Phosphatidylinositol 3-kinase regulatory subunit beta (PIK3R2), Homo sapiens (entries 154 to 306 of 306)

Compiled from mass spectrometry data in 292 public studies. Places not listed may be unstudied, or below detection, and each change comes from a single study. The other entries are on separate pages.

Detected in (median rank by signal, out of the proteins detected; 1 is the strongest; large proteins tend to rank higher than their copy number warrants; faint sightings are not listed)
* pancreatic islets: #4600 of 6900 (1 study)
* ARPE-19 cells: #5000 of 8300 (1 study)
* GSC456 glioblastoma stem cells: #4600 of 7000 (1 study)
* HepG2 cells: #4900 of 7700 (2 studies, 3400 to 6300)
* H441 cells: #4900 of 7700 (2 studies, 4800 to 5000)
* BE(2)-C cells: #4800 of 7400 (1 study)
* BJ-5ta cells: #4500 of 6400 (1 study)
* MelJuSo cells: #4600 of 6700 (1 study)
* THP-1 cells: #4500 of 6400 (1 study)
* MEL202 R625G-DEG cells: #5100 of 7900 (1 study)
* SEM cells: #5200 of 8100 (1 study)
* cholangiocytes: #4900 of 7500 (1 study)
* NCI-H1568 cells: #4900 of 7200 (1 study)
* HEK293 Flp-In cells: #5400 of 8400 (1 study)
* medulloblastoma: #5300 of 8200 (1 study)
* hESC-derived organoids: #5000 of 7200 (1 study)
* SNU-C5 cells (Homo sapiens with Escherichia coli): #5600 of 9100 (1 study)
* SNU-C5 cells: #5200 of 8000 (1 study)
* embryoid bodies: #5000 of 7200 (1 study)
* HAP1 cells: #5100 of 7600 (5 studies, 3500 to 5500)
* medulloblastoma tumor: #5400 of 8300 (1 study)
* HT-29 cells: #5100 of 7500 (3 studies, 3500 to 6300)
* SW480 cells: #5500 of 8500 (2 studies, 5000 to 6000)
* A549 cells: #5500 of 8200 (5 studies, 4300 to 5900)
* Jurkat cells: #5500 of 8400 (2 studies, 5000 to 6100)
* Mast97 cells: #5700 of 8700 (1 study)
* ovarian tumor: #5800 of 8900 (1 study)
* MAST109 cells: #5700 of 8700 (1 study)
* A549 cells (Homo sapiens with Influenza A virus): #5800 of 8800 (2 studies, 5800 to 5900)
* embryonic stem cells: #5900 of 9000 (1 study)
* LP-1 cells: #5700 of 8100 (1 study)
* lentoid bodies: #6000 of 8700 (1 study)
* lymphoma cell lines: #6200 of 9100 (1 study)
* iPSC-derived cardiomyocytes: #7400 of 11000 (1 study)

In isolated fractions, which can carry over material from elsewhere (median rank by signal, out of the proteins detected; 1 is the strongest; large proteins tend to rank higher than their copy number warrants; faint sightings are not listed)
* MOLM-14 cells, extracellular vesicles: #480 of 2800 (1 study)
* HEK293T cells, lysosomes: #640 of 2600 (1 study)
* HEK293F cells, nucleus: #1100 of 5100 (1 study)
* HEK293T cells, extracellular vesicles: #970 of 4200 (1 study)

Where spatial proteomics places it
* nucleus: U2OS cells, CFBE41o- cells
* cytosol: SGBS adipocytes, SGBS preadipocytes, iNeurons

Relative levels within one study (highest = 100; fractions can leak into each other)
* RPMI-8402 cells 100, ALL-SIL cells 87, MHH-CALL-4 cells 79, CCRF-SB cells 75, down to SEM cells 41
* COR-L24 cells 100, TT cells 44, KYSE-270 cells 7, SU.86.86 cells 1
* CAL-33 cells 100, HEK293T cells 65, SK-N-AS cells 37, Jurkat cells 31
* RPE1 cells 100, HCT116 cells 84, HEK293T cells 66, U2OS cells 49
* NCI-H1975 cells 100, K562 cells 62, SK-MEL-147 cells 58, MCF7 cells 58, down to Jurkat cells 21
* MIA PaCa-2 cells 100, SW1990 cells 82, PANC-1 cells 31, HPAC cells 23, down to AsPC-1 cells 17
* fractions of MDA-MB-231 cells: small extracellular vesicles 100, blebbisomes 59, motile vesicles 54, large extracellular vesicles 43

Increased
* 22Rv1 prostate cancer cells vs benign RWPE-1 cells, both in MEM [human 22Rv1 prostate cancer cells vs human RWPE-1 benign prostate epithelial cells]: 2.7x (n=3)
* term vs second trimester gestation [extracellular vesicles isolated from human amniotic fluid]: 4.8x (n=6)
* Torin vs DMSO [cultured human cells (FamC set)]: 1.3x (n=4)
* FBL knockdown vs scrambled control, 96 h [cultured human cells]: 1.3x (n=3)
* Barrett's esophagus vs normal esophagus [esophageal biopsies from humans]: 2.5x (n=5)
* MG132 vs DMSO in cysteine-free medium [human HEK293T cells]: 2.1x (n=4)
* LNCaP prostate cancer cells vs benign RWPE-1 cells, both in MEM [human LNCaP prostate cancer cells vs human RWPE-1 benign prostate epithelial cells]: 2.2x (n=3)
* palbociclib (7 days) vs DMSO, in serum-containing medium [human MDA-MB-231 breast cancer cells]: 1.5x (n=2)
* palbociclib (7 days) vs DMSO, serum-free medium for the last 24 h [human MDA-MB-231 breast cancer cells]: 1.5x (n=3)
* ONECUT2 induction with doxycycline vs uninduced [human NCI-H510 small cell lung cancer cells with doxycycline-inducible ONECUT2]: 4.2x (n=4)
* EZH2 inhibitor vs DMSO [human OCI-Ly18 diffuse large B cell lymphoma cells]: 2x (n=4)
* DOT1L inhibitor plus EZH2 inhibitor vs DMSO [human OCI-Ly18 diffuse large B cell lymphoma cells]: 3.1x (n=4)
* PC3 prostate cancer cells vs benign RWPE-1 cells, both in MEM [human PC3 prostate cancer cells vs human RWPE-1 benign prostate epithelial cells]: 2.8x (n=3)
* rosiglitazone vs DMSO (4 days) [in vitro differentiated human SGBS adipocytes]: 1.6x (n=4)
* rosiglitazone vs DMSO (8 days) [in vitro differentiated human SGBS adipocytes]: 1.8x (n=3)
* heterozygous USP7 knockout vs wild type, differentiated [human SH-SY5Y neuroblastoma cells]: 2.7x (n=3)
* FT671 vs DMSO, undifferentiated [human SH-SY5Y neuroblastoma cells]: 1.6x (n=3)
* retinoic acid then retinoic acid plus TPA in 10% FBS for 6 days vs undifferentiated [human SH-SY5Y neuroblastoma cells]: 2.4x (n=3)
* retinoic acid then retinoic acid plus TPA in 3% FBS for 6 days vs undifferentiated [human SH-SY5Y neuroblastoma cells]: 2.4x (n=3)
* 2% DMSO vs N2B27 medium without DMSO [human naive pluripotent stem cells differentiated in 2D culture toward trophectoderm]: 1.5x

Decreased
* CR-1-31-B (10 nM, 36 h) vs DMSO [human A375 melanoma cells]: 1.7x (n=4)
* osteogenic induction for 14 days vs growth medium (day 0), mock control cells [human ASC/TERT1 adipose-derived mesenchymal stem cells carrying an empty vector]: 1.5x (n=3)
* osteogenic induction for 14 days vs growth medium (day 0), control shRNA cells [human ASC/TERT1 adipose-derived mesenchymal stem cells carrying a control shRNA vector]: 1.8x (n=3)
* 5 µM FRB44 vs untreated [patient-derived GNS166 glioma stem cells cultured as adherent neural stem cell cultures]: 2.1x (n=4)
* heat shock followed by recovery vs control [crude chromatin fraction of human HEK293 cells]: 1.6x (n=3)
* SDHA knockout vs control [human HEK293 cells]: 1.5x (n=3)
* hypoxia (1% O2, 1 week) vs normoxia (21% O2) [human HEK293 wild-type cells]: 3.5x (n=3)
* chronic heat stress 39 °C for 1 day vs 37 °C, Hsp90α knockout [human HEK293T cells]: 1.9x (n=3)
* chronic heat stress 39 °C for 4 days vs 37 °C, Hsp90α knockout [human HEK293T cells]: 2.1x (n=3)
* chronic heat stress 39 °C for 4 days vs 37 °C, Hsp90β knockout [human HEK293T cells]: 1.6x (n=3)
* NDUFB10 knockout vs wild type [human HEK293T cells]: quantified only in wild type (n=3)
* narciclasine (24 h) vs DMSO [human HMC3 microglial cells]: 1.9x (n=3)
* dengue virus 2 infection vs mock, in empty-vector control cells [human Huh7.5 hepatoma cells transduced with lentivirus]: quantified only in control mock (n=5)
* day 4 vs day 0 of neuronal differentiation [H9 human embryonic stem cells differentiating into induced neurons by NGN2 induction]: 1.5x (n=2)
* day 6 vs day 0 of neuronal differentiation [H9 human embryonic stem cells differentiating into induced neurons by NGN2 induction]: 1.7x (n=2)
* day 8 vs day 0 of neuronal differentiation [H9 human embryonic stem cells differentiating into induced neurons by NGN2 induction]: 1.5x (n=2)
* day 10 vs day 0 of neuronal differentiation [H9 human embryonic stem cells differentiating into induced neurons by NGN2 induction]: 1.4x (n=2)
* day 12 vs day 0 of neuronal differentiation [H9 human embryonic stem cells differentiating into induced neurons by NGN2 induction]: 1.4x (n=2)
* day 3 of neuronal differentiation vs undifferentiated iPSCs [human KOLF2.1J iPSCs differentiated into neurons in culture]: 3.4x (n=5)
* day 7 of neuronal differentiation vs undifferentiated iPSCs [human KOLF2.1J iPSCs differentiated into neurons in culture]: 4.6x (n=5)
* day 10 of neuronal differentiation vs undifferentiated iPSCs [human KOLF2.1J iPSCs differentiated into neurons in culture]: 2.8x (n=5)
* day 14 of neuronal differentiation vs undifferentiated iPSCs [human KOLF2.1J iPSCs differentiated into neurons in culture]: 1.7x (n=5)
* day 21 of neuronal differentiation vs undifferentiated iPSCs [human KOLF2.1J iPSCs differentiated into neurons in culture]: 1.8x (n=5)
* day 7 of differentiation vs day 0 iPSCs [human Ff-I01 iPSCs differentiated into hepatocyte-like cells in 2D culture]: 2.6x (n=3)
* day 9 of differentiation vs day 0 iPSCs [human Ff-I01 iPSCs differentiated into hepatocyte-like cells in 2D culture]: 2.1x (n=3)
* day 11 of differentiation vs day 0 iPSCs [human Ff-I01 iPSCs differentiated into hepatocyte-like cells in 2D culture]: 1.6x (n=3)
* day 17 of differentiation vs day 0 iPSCs [human Ff-I01 iPSCs differentiated into hepatocyte-like cells in 2D culture]: 3x (n=2)
* day 21 of differentiation vs day 0 iPSCs [human Ff-I01 iPSCs differentiated into hepatocyte-like cells in 2D culture]: 1.6x (n=3)
* chronic BRAF-inhibitor resistant vs parental, both DMSO-treated [human K029A melanoma cells]: 1.7x (n=3)
* tamoxifen-resistant (TAMR) vs parental, both serum-starved and unstimulated [human MCF7 breast cancer cells]: 1.7x (n=3)
* 100 nM crenolanib vs DMSO control [extracellular vesicles secreted by human MOLM-14 acute myeloid leukemia cells]: 2.3x (n=3)
* 10 nM crenolanib plus 50 nM HPI-1 vs DMSO control [extracellular vesicles secreted by human MOLM-14 acute myeloid leukemia cells]: 2x (n=3)
* 500 nM brequinar (7 days) vs DMSO [human PaTu-8902 pancreatic cancer cells]: 2x (n=3)
* 5 uM brequinar (7 days) vs DMSO [human PaTu-8902 pancreatic cancer cells]: 2.2x (n=3)
* VZV infection (22 h) vs uninfected [human SK-N-BE2 neuroblastoma cells]: quantified only in uninfected (n=4)
* 500 nM decitabine vs untreated [human SKOV3-IP1 ovarian cancer cells]: 2.6x (n=3)
* temozolomide for 21 days vs untreated [human U251 glioblastoma cells under continuous temozolomide treatment]: 1.7x (n=5)

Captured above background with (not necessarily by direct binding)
* FLAG-SPSB1 pull-down vs empty vector pull-down [anti-FLAG pull-downs from human 293FT cells]: quantified only in SPSB1 bait (n=4)
* RAF1-TurboID vs GFP-TurboID, both in full medium [streptavidin pull-downs of biotinylated proteins from human cells with doxycycline-inducible TurboID fusions]: 2.6x (n=3)
* RAF1 K375M-TurboID vs GFP-TurboID, both in full medium [streptavidin pull-downs of biotinylated proteins from human cells with doxycycline-inducible TurboID fusions]: 4.8x (n=3)
* RAF1 K375M-TurboID vs GFP-TurboID, both amino acid starved for 30 min [streptavidin pull-downs of biotinylated proteins from human cells with doxycycline-inducible TurboID fusions]: 3.6x (n=3)
* RAF1 catalytic domain-TurboID vs GFP-TurboID, both in full medium [streptavidin pull-downs of biotinylated proteins from human cells with doxycycline-inducible TurboID fusions]: 3.2x (n=3); this study has 2 more such comparisons
* anti-p110alpha pull-down vs IgG control [immunoprecipitates from human EFE184 endometrial cancer cells]: quantified only in p110alpha IP (n=3)
* wild-type GCase pull-down vs empty vector control [anti-FLAG pull-downs from human Flp-In T-REx HEK293 cells inducibly expressing V5-FLAG-tagged GCase or empty vector]: 3.4x (n=2)
* E326K GCase pull-down vs empty vector control [anti-FLAG pull-downs from human Flp-In T-REx HEK293 cells inducibly expressing V5-FLAG-tagged GCase or empty vector]: 3.8x (n=2)
* L444P GCase pull-down vs empty vector control [anti-FLAG pull-downs from human Flp-In T-REx HEK293 cells inducibly expressing V5-FLAG-tagged GCase or empty vector]: 4.4x (n=2)
* EPHB6-BirA*-FLAG pull-down vs YFP-BirA*-FLAG control [streptavidin pull-downs from human Flp-In T-REx HEK293 cells expressing BirA* fusion proteins, treated with tetracycline and biotin]: 11x (n=3)
* SLC4A4 pull-down vs GFP alone [StrepTactin pull-downs from doxycycline-induced human HEK 293 cells overexpressing a Strep-HA-tagged bait]: 21x (n=2)
* LYN-miniTurbo pull-down vs GFP-miniTurbo, both DMSO [streptavidin pull-downs of miniTurbo proximity labelling in human Flp-In T-REx 293 cells]: 6.9x (n=3)
* GFP-NRBP1 pull-down vs wild-type cells (no GFP), untreated [anti-GFP pull-downs from human HEK293 cells]: 6.6x (n=5, technical repeats)
* GFP-NRBP1 pull-down vs wild-type cells (no GFP), both treated with 0.5 M sorbitol for 30 min [anti-GFP pull-downs from human HEK293 cells]: 6.9x (n=5, technical repeats)
* TurboID-TMEM192 vs cytosolic TurboID-NES, both after starvation and replenishment [streptavidin pull-downs of biotinylated proteins from human Flp-In T-REx 293 cells expressing TurboID fusions]: 4.6x (n=3)
* GAG-BCAP pull-down vs GAG-eDHFR control [Virotrap particles released from human HEK293T cells]: 45x (n=3)
* GFP-TRIB3 pull-down vs GFP alone [anti-GFP pull-downs from human HEK293T cells transiently expressing GFP-fusion proteins]: 9x (n=3)
* GFP-TRIB3 N-terminal deletion pull-down vs GFP alone [anti-GFP pull-downs from human HEK293T cells transiently expressing GFP-fusion proteins]: 16x (n=3)
* GFP-TRIB3 C-terminal deletion pull-down vs GFP alone [anti-GFP pull-downs from human HEK293T cells transiently expressing GFP-fusion proteins]: 9.7x (n=3)
* APEX2-SEC13 vs APEX2 alone, in TECPR2 mutant cells [human 293T cells expressing APEX2 alone or APEX2-tagged ER exit site components]: quantified only in MUT SEC13 (n=4)
* miniTurbo-CSNK1G1 (30 min biotin) vs miniTurbo-V5 alone (60 min biotin) [streptavidin pull-downs from human HEK293T cells]: quantified only in CK1γ1 bait (n=3)
* miniTurbo-CSNK1G2 (30 min biotin) vs miniTurbo-V5 alone (60 min biotin) [streptavidin pull-downs from human HEK293T cells]: quantified only in CK1γ2 bait (n=3)
* miniTurbo-CSNK1G3 (30 min biotin) vs miniTurbo-V5 alone (60 min biotin) [streptavidin pull-downs from human HEK293T cells]: quantified only in CK1γ3 bait (n=3)
* full-length HA-NS1 (PR8, S103/I106, G184) pull-down vs untransfected control [anti-HA pull-downs from human HEK293T cells]: quantified only in NS1 R/SI/G (n=4)
* full-length HA-NS1 (F103/M106, G184) pull-down vs untransfected control [anti-HA pull-downs from human HEK293T cells]: quantified only in NS1 R/FM/G (n=4)
* EPHA2-BirA*-FLAG BioID vs YFP-BirA*-FLAG control [streptavidin pull-downs from human HEK293 T-REx cells expressing BirA*-FLAG fusions, induced with tetracycline and treated with biotin]: 9.8x (n=3)
* PRICKLE3 miniTurboID vs miniTurboID alone [streptavidin pull-downs of biotinylated proteins from human HEK293 T-REx cells expressing miniTurboID-V5]: 4x (n=5)
* StcE E447D pull-down vs unenriched lysate [StcE E447D mucin pull-downs from human K562 leukemia cell lysate vs human K562 leukemia cell lysate]: 9.5x (n=3)

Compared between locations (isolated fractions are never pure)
* nucleus vs cytosol, resting cells [Homo sapiens CD4+ T cells]: 3.5x lower (n=3)
* membrane/organelle fraction vs cytosol, resting cells [Homo sapiens CD4+ T cells]: 3.1x lower (n=3)
* fibroblasts vs iPSCs [Homo sapiens]: 1.8x higher (n=3)
* HCT116 vs HCT15 cells, both with BSA vehicle [Homo sapiens]: 1.6x higher (n=6)
* nuclear fraction vs cytoplasmic fraction [Homo sapiens HEK293F cells]: 3.2x higher (n=4)
* 100,000 g pellet vs 10,000 g pellet [extracellular vesicles from conditioned medium of human Jurkat cells]: 7.4x higher (n=3)
* KURAMOCHI vs OVSAHO cells [Homo sapiens]: 2.3x lower (n=6)
* MoVes vs small EVs [extracellular vesicles from human MDA-MB-231 breast cancer cells]: 1.8x lower (n=3)

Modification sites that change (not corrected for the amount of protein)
* S119 phosphorylation (O00459): vvDD-IL2 vaccinia virus infection vs mock [human PANC-1 pancreatic carcinoma cells]: 1.4x higher (n=4)
* S262 phosphorylation (O00459): CRP-XL (10 µg/ml, 5 min) vs resting [washed blood platelets from healthy adult volunteers]: 1.6x higher (n=5)
* S262 phosphorylation (O00459): 10% serum (10 min) vs untreated [human DLD-1 cells]: 2.5x higher (n=4)
* S263 phosphorylation (O00459): 10% serum (10 min) vs untreated [human BT-474 cells]: 3.5x higher (n=4)
* S263 phosphorylation (O00459): 10% serum (10 min) vs untreated [human cardiac myocytes (HCM) in culture]: 2.1x higher (n=4)
* S263 phosphorylation (O00459): 10% serum (10 min) vs untreated [human HepG2 cells]: 6.1x higher (n=4)
* S263 phosphorylation (O00459): 10% serum (10 min) vs untreated [human ML-1 cells]: 4x higher (n=4)
* Y464 phosphorylation (O00459): osimertinib-resistant AZR3 vs sensitive parental, both DMSO-treated [human H1975 lung adenocarcinoma cells]: 1.9x lower (n=3)
* Y464 phosphorylation (O00459): osimertinib-resistant AZR4 vs sensitive parental, both DMSO-treated [human H1975 lung adenocarcinoma cells]: 1.6x lower (n=3)
* Y464 phosphorylation (O00459): osimertinib-resistant AZR3 vs sensitive parental, both treated with 50 nM osimertinib for 1 h [human H1975 lung adenocarcinoma cells]: 1.9x lower (n=3)
* Y464 phosphorylation (O00459): brigatinib (2.5 µM, 24 h) vs untreated [human OVCAR-8 ovarian cancer cells]: 1.5x lower (n=3)
* Y605 phosphorylation (O00459): osimertinib-resistant AZR3 vs sensitive parental, both DMSO-treated [human H1975 lung adenocarcinoma cells]: 2.5x lower (n=3)
* Y605 phosphorylation (O00459): osimertinib-resistant AZR4 vs sensitive parental, both DMSO-treated [human H1975 lung adenocarcinoma cells]: 2.2x lower (n=3)